Drosophila melanogaster CG5033 – Ribosome biogenesis protein BOP1 homolog

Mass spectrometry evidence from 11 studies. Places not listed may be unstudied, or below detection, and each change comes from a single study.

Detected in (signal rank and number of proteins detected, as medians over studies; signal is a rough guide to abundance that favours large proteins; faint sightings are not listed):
- S2R+ cells; rank 1200 of 4200 (1 study)
- S2 cells (Drosophila melanogaster with Cricket paralysis virus); rank 730 of 1400 (1 study)
- S2 cells; rank 770 of 1400 (1 study)
- prepupa; rank 1800 of 6900 (1 study)
- larva; rank 2100 of 5100 (2 studies, 1100 to 3100)
- whole body; rank 3200 of 4900 (2 studies, 2000 to 4400)

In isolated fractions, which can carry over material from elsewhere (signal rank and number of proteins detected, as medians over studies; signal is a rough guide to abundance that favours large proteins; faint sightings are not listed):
- Kc167 cells, nucleus; rank 73 of 3600 (1 study)
- L2-4 cells, final pellet; rank 280 of 3300 (1 study)
- ovarian somatic cells, chromatin; rank 190 of 690 (1 study)

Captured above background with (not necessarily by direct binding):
- Vasa-GFP pull-down vs GFP alone [anti-GFP pull-downs from ovaries of transgenic Drosophila melanogaster flies]: quantified only in Vasa (n=3)
- UV crosslinked vs non-crosslinked [oligo-dT polyA+ RNA pull-downs from Drosophila S2 cells]: 4.3× (n=3)
- formaldehyde crosslinked vs non-crosslinked [oligo-dT polyA+ RNA pull-downs from Drosophila S2 cells]: 7.6× (n=3)